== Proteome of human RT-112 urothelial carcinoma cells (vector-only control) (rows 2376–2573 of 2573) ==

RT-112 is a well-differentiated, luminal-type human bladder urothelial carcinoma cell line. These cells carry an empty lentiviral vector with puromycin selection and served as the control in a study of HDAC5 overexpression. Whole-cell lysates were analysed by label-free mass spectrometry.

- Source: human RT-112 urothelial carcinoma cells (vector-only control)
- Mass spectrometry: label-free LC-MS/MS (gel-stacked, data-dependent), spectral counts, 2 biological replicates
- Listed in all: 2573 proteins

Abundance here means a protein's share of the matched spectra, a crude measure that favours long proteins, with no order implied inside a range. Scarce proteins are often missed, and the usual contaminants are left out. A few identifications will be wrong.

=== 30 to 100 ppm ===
- ABAT (4-aminobutyrate aminotransferase, mitochondrial) [P80404]
- ABCC3 (ATP-binding cassette sub-family C member 3) [O15438]
- ACAD10 (Acyl-CoA dehydrogenase family member 10) [Q6JQN1]
- ADAM17 (Disintegrin and metalloproteinase domain-containing protein 17) [P78536]
- ADGRF1 (Adhesion G-protein coupled receptor F1) [Q5T601]
- AKAP9 (A-kinase anchor protein 9) [Q99996]
- AKT2 (RAC-beta serine/threonine-protein kinase) [P31751]
- ALG2 (Alpha-1,3/1,6-mannosyltransferase ALG2) [Q9H553]
- AP2A2 (AP-2 complex subunit alpha-2) [O94973]
- AP3S1 (AP-3 complex subunit sigma-1) [Q92572]
- AP3S2 (AP-3 complex subunit sigma-2) [P59780]
- APOBEC3B (DNA dC->dU-editing enzyme APOBEC-3B) [Q9UH17]
- APP (Amyloid-beta precursor protein) [P05067]
- ARHGEF16 (Rho guanine nucleotide exchange factor 16) [Q5VV41]
- ASPSCR1 (Tether containing UBX domain for GLUT4) [Q9BZE9]
- BRCC3 (Lys-63-specific deubiquitinase BRCC36) [P46736]
- BRI3BP (BRI3-binding protein) [Q8WY22]
- C2CD5 (C2 domain-containing protein 5) [Q86YS7]
- CARHSP1 (Calcium-regulated heat-stable protein 1) [Q9Y2V2]
- CDC40 (Pre-mRNA-processing factor 17) [O60508]
- CHAF1A (Chromatin assembly factor 1 subunit A) [Q13111]
- CHAMP1 (Chromosome alignment-maintaining phosphoprotein 1) [Q96JM3]
- CHID1 (Chitinase domain-containing protein 1) [Q9BWS9]
- COG6 (Conserved oligomeric Golgi complex subunit 6) [Q9Y2V7]
- COMMD9 (COMM domain-containing protein 9) [Q9P000]
- COQ9 (Ubiquinone biosynthesis protein COQ9, mitochondrial) [O75208]
- CORO2A (Coronin-2A) [Q92828]
- COX6B1 (Cytochrome c oxidase subunit 6B1) [P14854]
- CPPED1 (Serine/threonine-protein phosphatase CPPED1) [Q9BRF8]
- CRYBG1 (Beta/gamma crystallin domain-containing protein 1) [Q9Y4K1]
- CYP2S1 (Cytochrome P450 2S1) [Q96SQ9]
- DDB2 (DNA damage-binding protein 2) [Q92466]
- DENR (Density-regulated protein) [O43583]
- DHPS (Deoxyhypusine synthase) [P49366]
- DHRS11 (Dehydrogenase/reductase SDR family member 11) [Q6UWP2]
- DHRS7B (Dehydrogenase/reductase SDR family member 7B) [Q6IAN0]
- DIABLO (Diablo IAP-binding mitochondrial protein) [Q9NR28]
- DKC1 (H/ACA ribonucleoprotein complex subunit DKC1) [O60832]
- DNAJC11 (DnaJ homolog subfamily C member 11) [Q9NVH1]
- DNAJC8 (DnaJ homolog subfamily C member 8) [O75937]
- DNPEP (Aspartyl aminopeptidase) [Q9ULA0]
- DNTTIP2 (Deoxynucleotidyltransferase terminal-interacting protein 2) [Q5QJE6]
- DTD1 (D-aminoacyl-tRNA deacylase 1) [Q8TEA8]
- ECSIT (Evolutionarily conserved signaling intermediate in Toll pathway, mitochondrial) [Q9BQ95]
- EED (Polycomb protein EED) [O75530]
- EFR3A (Protein EFR3 homolog A) [Q14156]
- ELOB (Elongin-B) [Q15370]
- EPHB2 (Ephrin type-B receptor 2) [P29323]
- EXOC8 (Exocyst complex component 8) [Q8IYI6]
- EXOSC2 (Exosome complex component RRP4) [Q13868]
- EXOSC3 (Exosome complex component RRP40) [Q9NQT5]
- EXOSC7 (Exosome complex component RRP42) [Q15024]
- F8A1 (40-kDa huntingtin-associated protein) [P23610]
- FARP1 (FERM, ARHGEF and pleckstrin domain-containing protein 1) [Q9Y4F1]
- FBXO21 (F-box only protein 21) [O94952]
- FKBP9 (Peptidyl-prolyl cis-trans isomerase FKBP9) [O95302]
- FTO (Alpha-ketoglutarate-dependent dioxygenase FTO) [Q9C0B1]
- G3BP2 (Ras GTPase-activating protein-binding protein 2) [Q9UN86]
- GCA (Grancalcin) [P28676]
- GCAT (2-amino-3-ketobutyrate coenzyme A ligase, mitochondrial) [O75600]
- GIT1 (ARF GTPase-activating protein GIT1) [Q9Y2X7]
- GNAI1 (Guanine nucleotide-binding protein G(i) subunit alpha-1) [P63096]
- GSN (Gelsolin) [P06396]
- GTF3C5 (General transcription factor 3C polypeptide 5) [Q9Y5Q8]
- H2AZ1 (Histone H2A.Z) [P0C0S5]
- HMBS (Porphobilinogen deaminase) [P08397]
- HMGCL (Hydroxymethylglutaryl-CoA lyase, mitochondrial) [P35914]
- HNRNPLL (Heterogeneous nuclear ribonucleoprotein L-like) [Q8WVV9]
- IDUA (Alpha-L-iduronidase) [P35475]
- IFI16 (Gamma-interferon-inducible protein 16) [Q16666]
- IFIT5 (Interferon-induced protein with tetratricopeptide repeats 5) [Q13325]
- IFT27 (Intraflagellar transport protein 27 homolog) [Q9BW83]
- IRF2BP2 (Interferon regulatory factor 2-binding protein 2) [Q7Z5L9]
- JAK1 (Tyrosine-protein kinase JAK1) [P23458]
- KEAP1 (Kelch-like ECH-associated protein 1) [Q14145]
- KLC4 (Kinesin light chain 4) [Q9NSK0]
- LGALS9B (Galectin-9B) [Q3B8N2]
- LLGL1 (Lethal(2) giant larvae protein homolog 1) [Q15334]
- LONP2 (Lon protease homolog 2, peroxisomal) [Q86WA8]
- LRP4 (Low-density lipoprotein receptor-related protein 4) [O75096]
- LRRC40 (Leucine-rich repeat-containing protein 40) [Q9H9A6]
- LSM2 (U6 snRNA-associated Sm-like protein LSm2) [Q9Y333]
- MADD (MAP kinase-activating death domain protein) [Q8WXG6]
- MAIP1 (m-AAA protease-interacting protein 1, mitochondrial) [Q8WWC4]
- MANEAL (Glycoprotein endo-alpha-1,2-mannosidase-like protein) [Q5VSG8]
- MAP2K1 (Dual specificity mitogen-activated protein kinase kinase 1) [Q02750]
- MAVS (Mitochondrial antiviral-signaling protein) [Q7Z434]
- MED24 (Mediator of RNA polymerase II transcription subunit 24) [O75448]
- MINPP1 (Multiple inositol polyphosphate phosphatase 1) [Q9UNW1]
- MIX23 (Protein MIX23) [Q4VC31]
- MPDU1 (Mannose-P-dolichol utilization defect 1 protein) [O75352]
- MRPL14 (Large ribosomal subunit protein uL14m) [Q6P1L8]
- MRPL40 (Large ribosomal subunit protein mL40) [Q9NQ50]
- MRPL49 (Large ribosomal subunit protein mL49) [Q13405]
- MRPS34 (Small ribosomal subunit protein mS34) [P82930]
- MRPS5 (Small ribosomal subunit protein uS5m) [P82675]
- MRPS6 (Small ribosomal subunit protein bS6m) [P82932]
- MTPN (Myotrophin) [P58546]
- MYDGF (Myeloid-derived growth factor) [Q969H8]
- NCBP2 (Nuclear cap-binding protein subunit 2) [P52298]
- NDC1 (Nucleoporin NDC1) [Q9BTX1]
- NEK7 (Serine/threonine-protein kinase Nek7) [Q8TDX7]
- NHSL3 (NHS-like protein 3) [Q9P206]
- NIF3L1 (NIF3-like protein 1) [Q9GZT8]
- NIFK (MKI67 FHA domain-interacting nucleolar phosphoprotein) [Q9BYG3]
- NIPSNAP2 (Protein NipSnap homolog 2) [O75323]
- NIPSNAP3A (Protein NipSnap homolog 3A) [Q9UFN0]
- NUDCD3 (NudC domain-containing protein 3) [Q8IVD9]
- OGFR (Opioid growth factor receptor) [Q9NZT2]
- ORC4 (Origin recognition complex subunit 4) [O43929]
- OTULIN (Ubiquitin thioesterase otulin) [Q96BN8]
- OXSR1 (Serine/threonine-protein kinase OSR1) [O95747]
- PACSIN2 (Protein kinase C and casein kinase substrate in neurons protein 2) [Q9UNF0]
- PBDC1 (Protein PBDC1) [Q9BVG4]
- PCM1 (Pericentriolar material 1 protein) [Q15154]
- PCMT1 (Protein-L-isoaspartate(D-aspartate) O-methyltransferase) [P22061]
- PCYT2 (Ethanolamine-phosphate cytidylyltransferase) [Q99447]
- PDAP1 (28 kDa heat- and acid-stable phosphoprotein) [Q13442]
- PDCD11 (Protein RRP5 homolog) [Q14690]
- PDSS1 (All trans-polyprenyl-diphosphate synthase PDSS1) [Q5T2R2]
- PEDS1 (Plasmanylethanolamine desaturase 1) [A5PLL7]
- PEX6 (Peroxisomal ATPase PEX6) [Q13608]
- PGAM5 (Serine/threonine-protein phosphatase PGAM5, mitochondrial) [Q96HS1]
- PHIP (PH-interacting protein) [Q8WWQ0]
- PLEKHG3 (Pleckstrin homology domain-containing family G member 3) [A1L390]
- PLPP2 (Phospholipid phosphatase 2) [O43688]
- POGLUT1 (Protein O-glucosyltransferase 1) [Q8NBL1]
- POGZ (Pogo transposable element with ZNF domain) [Q7Z3K3]
- POLR1B (DNA-directed RNA polymerase I subunit RPA2) [Q9H9Y6]
- PPIG (Peptidyl-prolyl cis-trans isomerase G) [Q13427]
- PPOX (Protoporphyrinogen oxidase) [P50336]
- PRKAG1 (5'-AMP-activated protein kinase subunit gamma-1) [P54619]
- PRPF31 (U4/U6 small nuclear ribonucleoprotein Prp31) [Q8WWY3]
- PSMG3 (Proteasome assembly chaperone 3) [Q9BT73]
- PTPRK (Receptor-type tyrosine-protein phosphatase kappa) [Q15262]
- PURB (Transcriptional regulator protein Pur-beta) [Q96QR8]
- PXMP4 (Peroxisomal membrane protein 4) [Q9Y6I8]
- QTRT1 (Queuine tRNA-ribosyltransferase catalytic subunit 1) [Q9BXR0]
- RAB3D (Ras-related protein Rab-3D) [O95716]
- RAC2 (Ras-related C3 botulinum toxin substrate 2) [P15153]
- RBM22 (Pre-mRNA-splicing factor RBM22) [Q9NW64]
- RBM26 (RNA-binding protein 26) [Q5T8P6]
- RBM28 (RNA-binding protein 28) [Q9NW13]
- REPS1 (RalBP1-associated Eps domain-containing protein 1) [Q96D71]
- RER1 (Protein RER1) [O15258]
- RIPK1 (Receptor-interacting serine/threonine-protein kinase 1) [Q13546]
- ROCK1 (Rho-associated protein kinase 1) [Q13464]
- RPL26 (Large ribosomal subunit protein uL24) [P61254]
- RPS6KA4 (Ribosomal protein S6 kinase alpha-4) [O75676]
- RPTOR (Regulatory-associated protein of mTOR) [Q8N122]
- SCYL2 (SCY1-like protein 2) [Q6P3W7]
- SDF2L1 (Stromal cell-derived factor 2-like protein 1) [Q9HCN8]
- SEPHS1 (Selenide, water dikinase 1) [P49903]
- SERPINE1 (Plasminogen activator inhibitor 1) [P05121]
- SGF29 (SAGA-associated factor 29) [Q96ES7]
- SHC1 (SHC-transforming protein 1) [P29353]
- SIN3A (Paired amphipathic helix protein Sin3a) [Q96ST3]
- SLC12A9 (Solute carrier family 12 member 9) [Q9BXP2]
- SLC25A17 (Peroxisomal membrane protein PMP34) [O43808]
- SLC30A7 (Zinc transporter 7) [Q8NEW0]
- SLK (STE20-like serine/threonine-protein kinase) [Q9H2G2]
- SNRNP40 (U5 small nuclear ribonucleoprotein 40 kDa protein) [Q96DI7]
- SPG21 (Maspardin) [Q9NZD8]
- SRP9 (Signal recognition particle 9 kDa protein) [P49458]
- SRSF10 (Serine/arginine-rich splicing factor 10) [O75494]
- STAT2 (Signal transducer and activator of transcription 2) [P52630]
- SURF1 (Surfeit locus protein 1) [Q15526]
- TACC1 (Transforming acidic coiled-coil-containing protein 1) [O75410]
- TBC1D2 (TBC1 domain family member 2A) [Q9BYX2]
- TCAF2 (TRPM8 channel-associated factor 2) [A6NFQ2]
- TIMP3 (Metalloproteinase inhibitor 3) [P35625]
- TK1 (Thymidine kinase, cytosolic) [P04183]
- TM9SF1 (Transmembrane 9 superfamily member 1) [O15321]
- TMED1 (Transmembrane emp24 domain-containing protein 1) [Q13445]
- TMED3 (Transmembrane emp24 domain-containing protein 3) [Q9Y3Q3]
- TMEM11 (Transmembrane protein 11, mitochondrial) [P17152]
- TMPRSS4 (Transmembrane protease serine 4) [Q9NRS4]
- TMTC3 (Protein O-mannosyl-transferase TMTC3) [Q6ZXV5]
- TMUB2 (Transmembrane and ubiquitin-like domain-containing protein 2) [Q71RG4]
- TNPO2 (Transportin-2) [O14787]
- TOMM7 (Mitochondrial import receptor subunit TOM7 homolog) [Q9P0U1]
- TPBG (Trophoblast glycoprotein) [Q13641]
- TRNT1 (CCA tRNA nucleotidyltransferase 1, mitochondrial) [Q96Q11]
- TTN (Titin) [Q8WZ42]
- UBAP2L (Ubiquitin-associated protein 2-like) [Q14157]
- UBE2C (Ubiquitin-conjugating enzyme E2 C) [O00762]
- URB1 (Nucleolar pre-ribosomal-associated protein 1) [O60287]
- UTP18 (U3 small nucleolar RNA-associated protein 18 homolog) [Q9Y5J1]
- VIRMA (Protein virilizer homolog) [Q69YN4]
- VKORC1 (Vitamin K epoxide reductase complex subunit 1) [Q9BQB6]
- VKORC1L1 (Vitamin K epoxide reductase complex subunit 1-like protein 1) [Q8N0U8]
- VPS33A (Vacuolar protein sorting-associated protein 33A) [Q96AX1]
- VPS37B (Vacuolar protein sorting-associated protein 37B) [Q9H9H4]
- WNK1 (Serine/threonine-protein kinase WNK1) [Q9H4A3]
- WRAP53 (Telomerase Cajal body protein 1) [Q9BUR4]
- XPO7 (Exportin-7) [Q9UIA9]
- YTHDF3 (YTH domain-containing family protein 3) [Q7Z739]
- ZW10 (Centromere/kinetochore protein zw10 homolog) [O43264]